== Mlf2, Myeloid leukemia factor 2, Mus musculus [Q99KX1] ==

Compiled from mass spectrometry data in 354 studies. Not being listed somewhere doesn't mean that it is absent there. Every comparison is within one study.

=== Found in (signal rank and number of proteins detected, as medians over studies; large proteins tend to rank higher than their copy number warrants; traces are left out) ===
- forebrain excitatory neurons  rank 450 of 4700 (1 study)
- frontal cortex  rank 590 of 4200 (3 studies, 470 to 1500)
- subcutaneous adipose tissue  rank 1100 of 8700 (1 study)
- dentate gyrus granule cell layer  rank 780 of 3700 (1 study)
- Neuro-2a cells  rank 1100 of 6900 (3 studies, 1100 to 1200)
- astrocytes  rank 1200 of 6200 (1 study)
- hippocampal CA pyramidal cell layer  rank 970 of 3800 (1 study)
- striatum  rank 1200 of 5100 (9 studies, middle half 1100 to 2000)
- dentate gyrus  rank 1100 of 3800 (2 studies, 800 to 1400)
- Purkinje cells  rank 940 of 2600 (1 study)
- brainstem  rank 1300 of 5000 (2 studies, 610 to 2000)
- lung adenocarcinoma cells  rank 1500 of 5500 (1 study)
- morula  rank 1300 of 4300 (2 studies, 1300 to 1400)
- pancreatic cancer cells  rank 1700 of 7100 (1 study)
- GT1-7 cells  rank 1300 of 4200 (1 study)
- inhibitory forebrain neurons  rank 1200 of 3800 (1 study)
- visceral adipose tissue  rank 1600 of 6300 (2 studies, 1100 to 2100)
- oocytes and preimplantation embryos  rank 1100 of 2600 (1 study)
- cortical cultures  rank 720 of 1100 (1 study)
- midbrain  rank 1600 of 5100 (1 study)
- cortex  rank 1400 of 4200 (1 study)
- paw skin  rank 1900 of 6900 (2 studies)
- kidney medullary cells  rank 1500 of 4200 (1 study)
- olfactory bulb  rank 1400 of 3600 (3 studies, 700 to 1800)
- brain  rank 1800 of 5300 (39 studies, middle half 1200 to 2600)
- cerebral microvessels  rank 1200 of 2300 (1 study)
- activated CD4+ T cells  rank 1700 of 4600 (2 studies, 1100 to 2200)
- medial prefrontal cortex  rank 1200 of 2400 (1 study)
- hippocampus  rank 1600 of 4400 (36 studies, middle half 1100 to 2000)
- nucleus pulposus  rank 1600 of 4300 (1 study)
- cerebellum  rank 1600 of 3600 (11 studies, middle half 1500 to 1900)
- microglia  rank 2200 of 7200 (4 studies, 1900 to 3400)
- nucleus accumbens  rank 1100 of 1600 (3 studies, 680 to 2700)
- CGR8 cells  rank 2000 of 6000 (1 study)
- lens fiber cells  rank 1300 of 2300 (1 study)
- retina  rank 1800 of 4500 (10 studies, middle half 1700 to 2000)
- brown adipose tissue  rank 2100 of 6100 (2 studies, 1300 to 3000)
- cerebral cortex  rank 1900 of 4800 (14 studies, middle half 1400 to 2500)
- induced regulatory T cells  rank 1700 of 3800 (1 study)
- late 2-cell embryo  rank 2100 of 5200 (2 studies, 1700 to 2500)
- spinal cord  rank 1700 of 3500 (3 studies, 1200 to 2100)
- cortical neurons  rank 2200 of 5500 (7 studies, 2100 to 4400)
- corpus callosum  rank 2100 of 5100 (2 studies, 1800 to 2400)
- full-grown oocytes  rank 1800 of 3800 (2 studies, 1300 to 2300)
- hypothalamus  rank 2500 of 6700 (4 studies, 1900 to 3900)
- spinal cord macrophages  rank 2800 of 8400 (1 study)
- spinal cord stem cell cultures  rank 2600 of 7700 (1 study)
- primary neurons  rank 2900 of 9200 (1 study)
- J774A.1 cells  rank 2400 of 5900 (1 study)
- soleus muscle  rank 2200 of 4900 (4 studies, 280 to 2400)
- kidney tubules  rank 2500 of 6100 (2 studies, 2000 to 2900)
- NSC-34 cells  rank 2600 of 6300 (1 study)
- small cell lung cancer cells  rank 2400 of 5700 (1 study)
- gastrocnemius muscle  rank 2000 of 3800 (4 studies, 1500 to 2900)
- thalamus  rank 3100 of 8800 (1 study)
- left ventricle  rank 2300 of 4800 (3 studies, 2100 to 2400)
- right ventricle  rank 2400 of 4800 (2 studies, 2300 to 2400)
- oocytes  rank 2100 of 3700 (3 studies, 1900 to 2500)
- glomerulus  rank 2700 of 6300 (3 studies, 1400 to 2800)
- quadriceps muscle  rank 2300 of 4700 (2 studies, 2100 to 2600)
- late 1-cell embryo  rank 2500 of 5200 (2 studies, 2000 to 3000)
- AML12 cells  rank 2600 of 5800 (2 studies, 2500 to 2800)
- mini-oocytes  rank 2700 of 6000 (1 study)
- naive CD4+ T cells  rank 2300 of 4500 (1 study)
- cardiomyocytes  rank 2700 of 5800 (2 studies, 2200 to 3100)
- prefrontal cortex  rank 2800 of 6200 (3 studies, 2500 to 2900)
- hippocampal graft (Homo sapiens with Mus musculus)  rank 3100 of 7600 (1 study)
- dorsal root ganglion  rank 3300 of 8800 (2 studies, 2900 to 3700)
- heart  rank 2500 of 4800 (13 studies, middle half 2200 to 2700)
- immortalized bone marrow-derived macrophages  rank 2800 of 6300 (1 study)
- mIMCD3 cells  rank 2600 of 5400 (1 study)
- heart left ventricle  rank 2600 of 5100 (1 study)
- tibialis anterior muscle  rank 1900 of 2800 (1 study)
- embryonic stem cells  rank 2700 of 5700 (16 studies, middle half 2500 to 3400)
- skin  rank 2600 of 5100 (2 studies, 1200 to 4000)
- lens  rank 2000 of 3100 (2 studies, 2000 to 2100)
- blastocyst  rank 2400 of 4400 (3 studies, 1800 to 2500)
- cortical neurons (Mus musculus with West Nile virus)  rank 2600 of 4800 (1 study)
- MII oocytes  rank 2700 of 5200 (2 studies, 2400 to 3000)
- cardiac outflow tract  rank 3000 of 6200 (1 study)
- lung  rank 3500 of 7900 (7 studies, 2700 to 5700)
- NIH-3T3 cells  rank 3200 of 6800 (3 studies, 3100 to 3700)
- posterior presomitic mesoderm  rank 3400 of 7400 (1 study)
- forebrain  rank 3500 of 7600 (1 study)
- BMA3.1A7 cells  rank 3000 of 5500 (1 study)
- C2C12 myotubes  rank 3000 of 5300 (2 studies, 2200 to 3800)
- skeletal muscle  rank 2500 of 3700 (5 studies, 2000 to 4300)
- Pfa1 cells  rank 2600 of 4100 (1 study)
- hepatoma cells  rank 3800 of 8600 (1 study)
- muscle stem cells  rank 3100 of 5900 (2 studies, 3100 to 3200)
- Hepa 1-6 cells  rank 3300 of 6100 (2 studies, 2300 to 4200)
- brain endothelial cells  rank 3100 of 5500 (1 study)
- spermatocytes  rank 3500 of 7000 (1 study)
- cancer-associated fibroblasts  rank 3100 of 5500 (1 study)
- anterior presomitic mesoderm  rank 3700 of 7500 (1 study)
- hippocampal neurons  rank 3700 of 7300 (2 studies, 3400 to 3900)
- IMG microglial cells  rank 3800 of 7700 (2 studies, 3000 to 4600)
- circle of Willis  rank 2700 of 4000 (1 study)
- spermatogonia  rank 3700 of 7300 (1 study)
- somites  rank 3800 of 7500 (1 study)
- neuroblastoma tumor  rank 4000 of 8200 (2 studies, 3900 to 4100)
- embryonic fibroblasts  rank 3700 of 6900 (9 studies, middle half 2700 to 4000)
- RAW264.7 cells  rank 3500 of 6200 (1 study)
- colon (Mus musculus with Citrobacter rodentium)  rank 3000 of 4700 (1 study)
- C2C12 cells  rank 3800 of 7200 (1 study)
- MEF cells  rank 3300 of 5100 (1 study)
- round spermatids  rank 3800 of 7000 (1 study)
- ovary  rank 3800 of 6900 (2 studies, 2200 to 5400)
- jejunum  rank 4000 of 7600 (2 studies, 3600 to 4500)
- podocytes  rank 4000 of 7400 (1 study)
- diaphragm  rank 3600 of 6100 (1 study)
- mast cells  rank 3800 of 6600 (1 study)
- liver  rank 4000 of 7200 (10 studies, middle half 3700 to 4800)
- glomeruli  rank 4600 of 9700 (1 study)
- tenocytes  rank 3700 of 6200 (1 study)
- retinal progenitor cells  rank 3200 of 4700 (1 study)
- thoracic aorta  rank 4200 of 7900 (1 study)
- intestinal epithelial cells  rank 4100 of 7300 (1 study)
- E0771 cells  rank 3700 of 6000 (1 study)
- thymus  rank 4200 of 7900 (2 studies, 3900 to 4500)
- activated splenocytes  rank 3400 of 5000 (1 study)
- CD4+ T cells  rank 4100 of 7100 (4 studies, 3700 to 4700)
- kidney glomerulus  rank 4600 of 8800 (1 study)
- stomach  rank 4300 of 7700 (3 studies, 3700 to 4500)
- neural retina  rank 3900 of 6200 (2 studies, 3300 to 4500)
- CD8+ T cells  rank 4300 of 7400 (6 studies, 3400 to 5200)
- LM3 cells  rank 3800 of 5800 (1 study)
- pancreatic cancer organoids  rank 3600 of 5100 (1 study)
- ileum  rank 3900 of 6100 (1 study)
- MIN6 cells  rank 4600 of 8300 (1 study)
- proximal colon  rank 3900 of 5900 (1 study)
- large intestine  rank 4400 of 7300 (1 study)
- pancreatic islets  rank 4300 of 7200 (2 studies, 3800 to 4900)
- distal colon  rank 4000 of 6000 (1 study)
- hepatocytes  rank 4200 of 6600 (3 studies, 2000 to 4800)
- Th2 cells  rank 4400 of 7100 (1 study)
- hematopoietic progenitor cells  rank 4400 of 6600 (1 study)
- intestine  rank 4900 of 7800 (2 studies, 4800 to 4900)
- kidney  rank 4800 of 7400 (5 studies, 1600 to 5400)
- BV-2 cells  rank 4800 of 7100 (2 studies, 4200 to 5300)
- fibroblasts  rank 5200 of 7900 (1 study)
- spleen  rank 5500 of 8700 (2 studies)
- colon  rank 5700 of 8800 (3 studies, 4400 to 6300)
- testis  rank 5900 of 8900 (2 studies, 5000 to 6900)

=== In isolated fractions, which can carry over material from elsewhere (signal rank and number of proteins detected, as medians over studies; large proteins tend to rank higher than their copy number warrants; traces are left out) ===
- B16-F10 cells, protein aggregates  rank 57 of 1400 (1 study)
- skeletal muscle, insoluble fraction  rank 140 of 1800 (1 study)
- Neuro-2a cells, insoluble fraction  rank 160 of 800 (1 study)
- brain, pericentric heterochromatin  rank 320 of 2800 (1 study)
- cerebral cortex, cytosol  rank 730 of 8200 (1 study)
- brain, nucleus  rank 450 of 3100 (1 study)
- hippocampus, cytosol  rank 950 of 7800 (1 study)
- cerebral cortex, synaptosomes  rank 1300 of 8100 (1 study)
- hippocampus, synaptosomes  rank 1200 of 5600 (2 studies, 870 to 1400)
- cortical neuron soma, soma  rank 1400 of 5800 (1 study)
- stem cells, chromatin  rank 1200 of 4300 (1 study)
- striatum, synaptosomes  rank 1900 of 7800 (1 study)

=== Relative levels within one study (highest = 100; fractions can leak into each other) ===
- morula 100, 8-cell embryo 80, blastocyst 71, late 2-cell embryo 58, down to MII oocytes 38
- microglia 100, BV-2 cells 12, cultured microglia 8
- brain 100, kidney 25, liver 24
- brain 100, heart 38, skeletal muscle 28, large intestine 16, down to bone marrow 6
- dorsal spinal cord 100, paw skin 84, dorsal root ganglion 35, sciatic nerve 14
- frontal cortex 100, hippocampus 78, olfactory bulb 75, cerebellum 57, down to septum 47

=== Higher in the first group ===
- mouse oocytes and preimplantation embryos | 8-cell embryo vs 4-cell embryo | 1.5× (n=3)
- primary B cells from mouse lymph nodes, activated in culture | LPS + IL-4 stimulation vs naive | quantified only in LPS + IL-4 (n=3)
- primary B cells from mouse lymph nodes | activated vs naive | 1.7× (n=3)
- brain of C57BL/6J mice | 4 weeks vs 1 week of age | 2.1× (n=9)
- brainstem of 10-day-old mice | Pex2 knockout vs control | 3× (n=5)
- mouse C3H10T1/2 cells | Acly shRNA knockdown vs control | 2.1× (n=3)
- primary CD4+ T cells from mice transduced with an empty vector | CD3/CD28 activation for 24 h vs non-stimulated, empty vector | 1.9× (n=4)
- primary CD4+ T cells from mice transduced with an empty vector | CD3/CD28 activation for 48 h vs non-stimulated, empty vector | 2.2× (n=4)
- CD8+ T cells from wild-type mice | CD3/CD28 stimulation for 48 h vs not stimulated, Foxk1 knockout | 2.1× (n=4)
- cerebellum of 10-day-old mice | Pex2 knockout vs control | 3.5× (n=5)
- cerebral cortex of 10-day-old mice | Pex2 knockout vs control | 5.1× (n=5)
- cerebral cortex of 6-week-old male mice | 7-nitroindazole vs untreated, in Cntnap2 knockout | 1.5× (n=4)
- mouse embryonic fibroblasts and early iPSC colonies during reprogramming with Yamanaka factors | day 3 vs day 0 of reprogramming, wild-type | 2.3× (n=3)
- mouse H2.35 liver epithelial cells | 10 µM remdesivir vs infected DMSO control | 6.8× (n=3)
- heart of young mice | cardiac-specific Cox10 knockout vs wild type | 2.4× (n=5)
- hearts of mice | AAV wild-type Rbm20 vs PBS, in wild-type mice | 1.4× (n=4)
- hearts of mice | Rbm20-R636Q homozygous (DCM) vs wild type, both given PBS | 1.4× (n=4)
- hearts of adult C57BL/6J mice | Alpk3 W1538X mutant (control AAV9) vs wild type | 1.5× (n=5)
- cultured mouse keratinocytes co-cultured with dermal fibroblasts | Foxn1 overexpression vs GFP control, both in hypoxia | 1.6×
- liver of male C57BL/6 mice | CCl4 vs olive oil control | 1.4× (n=3)
- livers of adult female mice after 24 h fasting | hepatocyte Tsc1 knockout with RagA GTP vs wild type | 1.7× (n=4)
- cultured primary mouse mast cells | IL-4 and IL-33 vs untreated | 1.6× (n=4)
- mouse MH22a hepatoma cells | tirapazamine-resistant subline (kept in 5 µM tirapazamine) vs parental line | 1.5× (n=3)
- mouse NIH-3T3 fibroblasts | valinomycin vs vehicle | quantified only in Valinomycin (n=3)
- oocytes isolated from mouse ovaries | postnatal day 5 vs day 2 | 3.4× (n=6)
- oocytes isolated from mouse ovaries | postnatal day 21 vs day 15 | 1.9× (n=6)
- pancreatic islets of female mice | beta-cell Vps41 knockout vs floxed control | 4.4× (n=3)
- sorted male germ cells from mouse testis | early pachytene vs zygotene spermatocytes | 2× (n=3)

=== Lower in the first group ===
- B cells purified from lymph nodes of adult C57BL/6 mice | anti-CD40 (40 h) vs naive | 1.8× (n=3)
- B cells purified from lymph nodes of adult C57BL/6 mice | anti-IgM (40 h) vs naive | 1.6× (n=3)
- B cells purified from lymph nodes of adult C57BL/6 mice | anti-IgM + anti-CD40 + IL-4 (40 h) vs naive | 1.5× (n=3)
- C2C12 mouse myotubes | sorafenib vs DMSO | 1.9× (n=3)
- in vitro activated cytotoxic T lymphocytes from mouse, maintained in IL-2 | cycloheximide vs none, during 4.5 h anti-CD3 restimulation, wild type | 2.7× (n=4)
- in vitro activated cytotoxic T lymphocytes from mouse, maintained in IL-2 | cycloheximide vs none, during 4.5 h anti-CD3 restimulation, Usp30 knockout | 1.9× (n=4)
- mouse embryonic fibroblasts with wild-type eIF2α (S/S) | 200 nM halofuginone (5 h) vs untreated, in eIF2α S/S cells | 1.8× (n=2)
- mouse embryonic fibroblasts with non-phosphorylatable eIF2α (S51A, A/A) | 200 nM halofuginone (5 h) vs untreated, in eIF2α A/A cells | 1.7× (n=2)
- mouse EPP2 pancreatic cancer cells with doxycycline-induced Cas9 | Elp3 knockout vs control, both with 50 nM rapamycin | 1.7× (n=5)
- mouse EPP2 pancreatic cancer cells with doxycycline-induced Cas9 | 50 nM rapamycin (40 h) vs DMSO in Elp3 knockout cells | 1.7× (n=5)
- gastrocnemius muscle of adult male mice | COX10 knockout vs wild type | 1.5× (n=3)
- mouse embryonic stem cell-derived gastruloids | 120 h vs 0 h | 1.9× (n=3)
- mouse H2.35 liver epithelial cells | MHV-A59 infection vs uninfected, both with DMSO vehicle | 8.3× (n=3)
- liver of male C57BL/6 mice | NPLC0393 vs no NPLC0393, both with CCl4 | 1.6× (n=3)
- mouse macrophages in culture | Neisseria OMVs (50 µg/mL, 24 h) vs PBS | 1.7× (n=3)
- mouse MBEC4 brain microvascular endothelial cells | low arginine vs normal arginine medium, both with GCN2iB | 1.9× (n=3)
- oocyte-like cells (mini-oocytes) induced in culture from mouse embryonic stem cells vs fully grown oocytes collected from ovaries of mice | 4F mini-oocytes (day 21) vs in vivo fully grown oocytes | 3.5× (n=3)
- oocyte-like cells (mini-oocytes) induced in culture from mouse embryonic stem cells vs fully grown oocytes collected from ovaries of mice | 8F mini-oocytes (day 21) vs in vivo fully grown oocytes | 2.4× (n=3)
- striatum of mice | R6/2 vs non-carrier, both with astrocyte-targeted ZFP | quantified only in Astrocyte ZFP wild-type striatum (n=3)

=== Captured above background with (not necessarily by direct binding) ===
- brain tissue of wild-type and R6/2 Huntington's disease model mice, co-immunoprecipitation | anti-RBM5 rabbit antibody pull-down vs no-antibody control, wild type | quantified only in WT RBM5 rabbit Ab (n=4)
- anti-PKA phospho-substrate (RRXS/T) pull-downs from wild-type mouse brain | PKA phospho-substrate antibody pull-down vs IgG control | quantified only in PKA substrate IP (n=4)
- streptavidin pull-downs from cortex of adult mice | Camk2a-TurboID neuron pull-down vs no-TurboID control pull-down | quantified only in neuron TurboID (n=3)
- anti-FLAG pull-downs from Atg7 knockout mouse embryonic fibroblasts | ATG7(2) pull-down vs empty vector pull-down | 2.2× (n=3)
- biotinylated proteins captured from hippocampal CA1 pyramidal neurons of mice | PSD95 intrabody-TurboID vs control TurboID | 2.3× (n=4)
- co-immunoprecipitations from mouse N2A cells expressing HA-tagged human SFPQ variants or empty vector | wild-type SFPQ pull-down vs empty vector | 2.1× (n=4)
- immunoprecipitates from mouse olfactory bulb extract | anti-α5 IP vs anti-Gria2/3 control IP | 3.4× (n=4)
- anti-FLAG pull-downs from nuclear extracts of mouse P19 cells expressing Trnp1 | FLAG-Trnp1 pull-down vs untagged Trnp1 control | quantified only in FLAG-Trnp1 (n=3)
- anti-FLAG pull-downs from nuclear extracts of mouse P19 cells expressing Trnp1 lacking amino acids 1-16 | FLAG-delta1-16 Trnp1 pull-down vs untagged delta1-16 Trnp1 control | quantified only in FLAG-delta1-16 (n=3)
- streptavidin pull-downs from prostate of mice | Avi-PLEKHS1 pull-down vs untagged control pull-down, Pten wild type | 2.8× (n=2)
- streptavidin pull-downs from prostate of mice | Avi-PLEKHS1 pull-down vs untagged control pull-down, Pten knockout | 2.5× (n=3)

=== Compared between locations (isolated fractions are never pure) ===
- Mus musculus | isolated brain endothelial cells vs full brain tissue | 4.4× lower (n=4)
- Mus musculus | cerebellum vs frontal cortex | 1.7× lower (n=8)
- Mus musculus | dorsal spinal cord vs dorsal root ganglia | 2.9× higher (n=6)
- Mus musculus | kidney vs brain | 4.1× lower (n=2)
- Mus musculus nuclear extract | kidney vs liver, ZT4 | 3.3× higher (n=3)
- Mus musculus | liver vs brain | 4.2× lower (n=2)
- mouse neural stem cells | nucleus vs whole cell input | 1.5× lower (n=4)
- mouse neural stem cells | nucleus vs cytosol | 1.9× lower (n=4)
- Mus musculus | outer nuclear layer vs photoreceptor segments, in control mice | 2.6× lower (n=6)

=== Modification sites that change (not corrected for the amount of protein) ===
- S145 phosphorylation (Q99KX1): mouse 3T3-L1 adipocytes differentiated in culture | chronic insulin vs untreated, both insulin-stimulated | 1.6× higher (n=4)
- S145 phosphorylation (Q99KX1): mouse 3T3-L1 adipocytes differentiated in culture | dexamethasone vs untreated, both insulin-stimulated | 3.6× lower (n=4)
- S216 phosphorylation (Q99KX1): cultured hippocampal neurons from mouse embryos (DIV21) | high KCl (56 mM, 5 min) vs low KCl (5.6 mM, 5 min) | 2.6× higher (n=4)
- S237 phosphorylation (Q99KX1): mouse embryonic stem cells (E14TG2a) differentiated towards epiblast-like cells | 30 min of epiblast-like cell induction vs untreated | 2.5× lower (n=4)
- S237 phosphorylation (Q99KX1): mouse NIH3T3 cell clones stably expressing human Erk1 | day 3 vs day 1 after plating, Erk1 R84H | 1.9× lower (n=3)
- S238 phosphorylation (Q15773): Erk1-knockout, Erk2-null mouse embryonic stem cells expressing analogue-sensitive Erk2 Q103A and inducible cRAF-ErT2 | 4OHT induction of cRAF-ErT2 (2 h) vs non-induced, both with DMSO | 1.4× lower (n=3)
- T171 phosphorylation (Q99KX1): cultured hippocampal neurons from mouse embryos (DIV21) | high KCl (56 mM, 5 min) vs low KCl (5.6 mM, 5 min) | 3.7× higher (n=4)